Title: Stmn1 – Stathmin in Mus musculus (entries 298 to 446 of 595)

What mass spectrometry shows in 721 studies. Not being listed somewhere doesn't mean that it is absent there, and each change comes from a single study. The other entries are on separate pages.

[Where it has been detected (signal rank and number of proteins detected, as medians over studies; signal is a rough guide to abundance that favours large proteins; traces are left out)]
left ventricle — no. 3100 of 4900 (3 studies, 2800 to 3300)
brown adipose tissue — no. 3600 of 6000 (4 studies, 2700 to 4000)
right ventricle — no. 3300 of 5000 (2 studies, 3200 to 3300)
liver-recruited macrophages — no. 3100 of 4600 (1 study)
pericytes — no. 3400 of 5000 (1 study)
subcutaneous adipose tissue — no. 4500 of 8700 (1 study)
mammary xenograft tumor (Homo sapiens with Mus musculus) — no. 4400 of 8100 (1 study)
thoracic aorta — no. 5200 of 7900 (1 study)
hippocampal graft (Homo sapiens with Mus musculus) — no. 5100 of 7600 (1 study)

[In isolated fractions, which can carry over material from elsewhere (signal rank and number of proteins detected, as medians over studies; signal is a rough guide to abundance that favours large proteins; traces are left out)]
cortical neuron soma, soma — no. 36 of 5800 (1 study)
cortical cultures, culture medium (Mus musculus with Human alphaherpesvirus 1) — no. 29 of 2600 (1 study)
cortical cultures, culture medium — no. 41 of 2500 (1 study)
cytotoxic T cells, culture medium — no. 40 of 1000 (1 study)
primary neurons, culture medium — no. 29 of 470 (1 study)
iKras PDAC cells, OOPS organic phase — no. 80 of 2600 (1 study)
cortical neuron neurites, neurites — no. 110 of 4500 (1 study)
frontal cortex, synaptosomes — no. 91 of 3000 (1 study)
stem cells, chromatin — no. 130 of 4300 (1 study)
MIN6 cells, culture medium — no. 65 of 1100 (1 study)
MH-S cells, extracellular vesicles — no. 130 of 4300 (1 study)
bone marrow, cytoplasm — no. 180 of 7300 (1 study)
Neuro-2a cells, soluble fraction — no. 99 of 1300 (1 study)
mesothelial cells, cytosol — no. 230 of 4200 (1 study)
cortical neurons, axons — no. 120 of 1100 (1 study)
C2C12 cells, cytoplasm — no. 310 of 6900 (1 study)
striatum, extracellular vesicles — no. 110 of 790 (1 study)
pancreatic cancer cell lines, culture medium — no. 100 of 650 (1 study)
cerebral cortex, cytosol — no. 420 of 8200 (1 study)
cancer-associated fibroblasts, culture medium — no. 270 of 3400 (1 study)
embryonic stem cells, cytosol — no. 280 of 3300 (1 study)
bone marrow neutrophils, neutrophil extracellular traps — no. 340 of 4600 (1 study)
cerebral cortex, synaptosomes — no. 350 of 4100 (2 studies, 5 to 690)
inferior colliculus, synaptosome-enriched P2 fraction — no. 380 of 4700 (1 study)
RAW264.7 cells, extracellular vesicles — no. 180 of 930 (1 study)
hepatic stellate cells, cytosol — no. 330 of 3100 (1 study)
astrocytes, culture medium — no. 350 of 3400 (1 study)
striatum, synaptosomes — no. 530 of 7800 (1 study)
synaptosomes — no. 340 of 3000 (1 study)
cytotoxic T cells, extracellular vesicles — no. 260 of 1500 (1 study)
testis, 80S ribosomes — no. 250 of 1400 (1 study)
brain and spinal cord, myelin — no. 460 of 4400 (1 study)
MC38 cells, culture medium — no. 290 of 1800 (1 study)
sciatic nerve, myelin — no. 220 of 1000 (1 study)
bone marrow neutrophils, neutrophil extracellular traps (Mus musculus with SFTS virus) — no. 460 of 4200 (1 study)
GT1-7 cells, mitochondria — no. 420 of 3400 (1 study)
blood serum, VLDL — no. 230 of 960 (1 study)
GT1-7 cells, light organelle pellet — no. 460 of 3500 (1 study)
9091 pancreatic cancer cells, culture medium — no. 420 of 2700 (1 study)
brain, synaptoneurosomes — no. 560 of 4300 (1 study)
brain, myelin — no. 280 of 1000 (1 study)
brain, mitochondria — no. 490 of 3100 (1 study)
brain, membranes — no. 520 of 3400 (3 studies, 220 to 1200)
small intestinal epithelial cells, cytosol — no. 660 of 4900 (1 study)
hippocampus, synaptosomes — no. 670 of 5000 (3 studies, 310 to 1300)
bone marrow-derived macrophages, culture medium — no. 340 of 1200 (1 study)
brain, synaptic vesicles — no. 560 of 3100 (1 study)
hippocampus, soluble fraction — no. 380 of 1500 (1 study)
bone marrow, membranes — no. 930 of 8500 (1 study)
dental epithelium, nucleus — no. 450 of 2000 (1 study)
hippocampus, cytosol — no. 890 of 7800 (1 study)
8661 pancreatic cancer cells, culture medium — no. 540 of 2600 (1 study)
embryonic stem cells, chromatin — no. 850 of 5700 (2 studies, 700 to 990)
brain, extracellular vesicles — no. 520 of 2100 (3 studies, 300 to 770)
lung, insoluble fraction — no. 500 of 2000 (1 study)
brain endothelial cells, culture medium — no. 530 of 2000 (1 study)
gonadal white adipocytes, culture medium — no. 990 of 6900 (1 study)
brain microvessels, microvascular fragments — no. 1200 of 9100 (1 study)
brain, synaptosomes — no. 520 of 1800 (1 study)
cerebral cortex, synaptoneurosomes — no. 920 of 5500 (2 studies, 520 to 1300)
pancreatic cancer cells, culture medium — no. 660 of 2800 (1 study)
cortical neurons, membranes — no. 570 of 2100 (1 study)
lung, soluble fraction — no. 560 of 1900 (1 study)
E0771 LM2 cells, plasma membrane — no. 760 of 3300 (1 study)
T-cell blasts, exosomes — no. 750 of 3100 (1 study)
T-cell blasts, T-cell immunological synaptosomes — no. 790 of 3300 (1 study)
spinal cord, insoluble fraction — no. 870 of 3800 (1 study)
striatum synaptosomes, synaptosomes — no. 750 of 2500 (1 study)
pancreas, soluble fraction — no. 1000 of 4000 (1 study)
embryonic stem cells, nucleus — no. 1100 of 4200 (1 study)
lung, nuclear extract — no. 2100 of 7400 (1 study)

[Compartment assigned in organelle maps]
cytosol — E14TG2a cells

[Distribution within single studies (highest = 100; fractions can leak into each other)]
telencephalon 100, spleen 32, cerebellum 31, lung 21, down to liver 16
brain 100, liver 17, kidney 13
thymus 100, spleen 20, lung 13
late 1-cell embryo 100, 4-cell embryo 92, late 2-cell embryo 85, 8-cell embryo 82, down to blastocyst 35
BV-2 cells 100, microglia 31, cultured microglia 23
cerebral cortex 100, hippocampus 60, cerebellum 34
brain 100, liver 21, kidney 20
brain 100, small intestine 48, large intestine 24, bone marrow 22, down to liver 5
sciatic nerve 100, dorsal root ganglion 50, dorsal spinal cord 43, paw skin 14
fractions of neural stem cells: cytosol 100, whole 46, nucleus 4
frontal cortex 100, striatum 98, septum 94, tectum 85, down to cerebellum 43
fractions of 4T1 cells: blebbisomes 100, small extracellular vesicles 57, large extracellular vesicles 46, motile vesicles 45, down to 2800 g pellet 37

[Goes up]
low-quality vs standard-quality feeder layer, medium at 16 h [conditioned medium of lethally irradiated mouse 3T3-J2 fibroblast feeder cells]: 1.6-fold (n=3)
LPS + IL-4 stimulation vs naive [primary B cells from mouse lymph nodes, activated in culture]: 3.8-fold (n=3)
activated vs naive [primary B cells from mouse lymph nodes]: 2.1-fold (n=3)
LPS and IL-4 (24 h) vs naive [CD19+ B cells sorted from lymph nodes of adult C57BL/6 mice]: 2.7-fold (n=3)
anti-CD40 (40 h) vs naive [B cells purified from lymph nodes of adult C57BL/6 mice]: 7.6-fold (n=3)
anti-CD40 + IL-4 (40 h) vs naive [B cells purified from lymph nodes of adult C57BL/6 mice]: 13-fold (n=3)
anti-IgM (40 h) vs naive [B cells purified from lymph nodes of adult C57BL/6 mice]: 26-fold (n=3)
anti-IgM + anti-CD40 (40 h) vs naive [B cells purified from lymph nodes of adult C57BL/6 mice]: 18-fold (n=3); this study has 2 more such comparisons
Pex2 knockout vs control [brainstem of 10-day-old mice]: 1.6-fold (n=5)
high-fat diet vs normal chow diet [interscapular brown adipose tissue of mice]: 2.1-fold (n=4)
Emc3 knockout vs floxed control [brown adipose tissue of mice]: 1.8-fold (n=3)
insulin (10 nM, 6 h) vs untreated [conditioned serum-free medium of differentiated C2C12 myotubes]: 1.8-fold (n=5)
sorafenib vs DMSO [C2C12 mouse myotubes]: 1.6-fold (n=3)
CD3/CD28 stimulation for 48 h vs not stimulated, Foxk1 knockout [CD8+ T cells from wild-type mice]: 3.7-fold (n=4)
serum/LIF steady state vs 2iL ground state [mouse E14Tg2a embryonic stem cells]: 1.7-fold (n=3)
epiblast-like stem cells (72 h) vs 2iL ground state [mouse E14Tg2a embryonic stem cells]: 2-fold (n=3)
2iL to serum/LIF for 3 days vs 2iL [mouse E14Tg2a embryonic stem cells]: 1.6-fold (n=3)
2iL to serum/LIF for 7 days vs 2iL [mouse E14Tg2a embryonic stem cells]: 1.7-fold (n=3)
NOD vs B6 strain background [mouse embryonic stem cell lines cultured in 2i medium without feeders]: 1.5-fold (n=9)
Lsd1 knockout vs wild type [mouse CCE embryonic stem cells]: 1.5-fold (n=4)
4 weeks high-fat diet then 4 weeks chow vs 8 weeks regular chow [epididymal visceral white adipose tissue of mice]: 2.1-fold (n=5)
Lrrc58 siRNA B vs scramble siRNA [primary hepatocytes isolated from mouse liver, cultured]: 1.5-fold (n=5)
LPS (6 h) vs untreated, in MARCKS knockout cells [immortalized mouse macrophages with CRISPR MARCKS knockout]: 2-fold (n=3)
wild-type Citrobacter rodentium infection vs uninfected [intestinal epithelial cells isolated from the colon of mice]: 2-fold (n=2)
liver-specific Uox knockout vs control [kidney of mice with hepatocyte-specific Uox deletion and control mice]: 1.8-fold (n=6)
late 1-cell embryo vs MII oocyte [mouse oocytes and preimplantation embryos]: 1.6-fold (n=3)
postnatal day 30 vs postnatal day 1, wild type [whole lenses of postnatal day 30 C57BL/6J mice vs whole lenses of postnatal day 1 C57BL/6J mice]: 1.4-fold (n=3)
CDAHFD vs regular chow [liver of mice]: 2.9-fold (n=6)
2% cholesterol vs none, both Coasy ASO on CDAHFD [liver of mice]: 1.9-fold (n=6)
CCl4 vs olive oil control [liver of male C57BL/6 mice]: 5.5-fold (n=3)
MYC-driven hepatocellular carcinoma (MYC on) vs normal liver (MYC off) [liver of LAP-tTA/tetO-MYC mice]: 8.1-fold (n=9)
hepatocyte Tsc1 knockout vs wild type [livers of adult female mice after 24 h fasting]: 1.3-fold (n=4)
hepatocyte Tsc1 knockout with RagA GTP vs wild type [livers of adult female mice after 24 h fasting]: 2.3-fold (n=4)
advanced NASH (fibrotic) vs normal [liver of mice]: 4.1-fold (n=8)
liver-specific Lonp1 knockout vs wild type [liver of mice]: 1.8-fold (n=3)
high-fat diet vs normal chow diet [liver of mice]: 2-fold (n=8)
R3327-5'A cell injection (lung metastases) vs PBS injection [tumor interstitial fluid from lungs of adult mice]: 3.4-fold (n=5)
tirapazamine-resistant subline (kept in 5 µM tirapazamine) vs parental line [mouse MH22a hepatoma cells]: 1.4-fold (n=3)
Cln3Δex7/8 homozygous vs control, at 12 months of age [acutely isolated (CD11b MACS) microglia from mice]: 2.2-fold (n=4)
obese-mouse adipocyte EVs (ultracentrifugation) vs vehicle [SILAC heavy-labelled mouse MIN6 insulinoma cells]: 2.2-fold (n=4)
24 h activation with anti-CD3/CD28 vs resting, young mice [naive CD4+ T cells purified from spleens of mice]: 2.1-fold (n=3)
E15.5 vs E14 [neocortex lysate of CD-1 mice]: 1.5-fold (n=3)
E17 vs E15.5 [polysome fraction from neocortex of CD-1 mice]: 2.6-fold (n=3)
cerulein-induced acute pancreatitis vs sham [pancreas of mice]: 2.4-fold (n=6)
Oat knockout vs heterozygous [retina of Oat mutant mouse line]: 1.6-fold (n=4)
Pkp2 conditional knockout vs control [right ventricle of mice]: 1.5-fold (n=5)
high-fat diet, L-NAME and chronic hypoxia vs standard chow diet [right ventricle of adult mice]: 1.8-fold (n=4)
chronic hypoxia vs standard chow diet (normoxia) [right ventricle of adult mice]: 2-fold (n=4)
early pachytene vs zygotene spermatocytes [sorted male germ cells from mouse testis]: 1.6-fold (n=3)
activated (CD11a-positive) vs control (CD11a-negative) CD4+ T cells, in wild-type mice [flow-sorted splenic CD4+ T cells from Plasmodium chabaudi-infected mice at day 6 of infection]: 7.8-fold (n=3)
activated (CD11a-positive) vs control (CD11a-negative) CD4+ T cells, in P2rx7 knockout mice [flow-sorted splenic CD4+ T cells from Plasmodium chabaudi-infected mice at day 6 of infection]: 11-fold (n=3)
corneal abrasion (18 h) vs basal, in Pax6+/+ mice [tears of adult female mice]: quantified only in Female WT abraded (n=5)
corneal abrasion (18 h) vs basal, in Pax6+/- mutant mice [tears of adult female mice]: 2.9-fold (n=5)
high-fat diet vs control diet [visceral white adipose tissue of adult male C57BL/6 mice]: 3.5-fold (n=6)
high-fat diet in low responders vs control diet [visceral white adipose tissue of adult male C57BL/6 mice]: 2.3-fold (n=6)

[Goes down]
trametinib plus nintedanib (7 days) vs untreated [secreted proteins in concentrated culture supernatant of mouse 9091 pancreatic cancer cells]: 1.9-fold (n=3)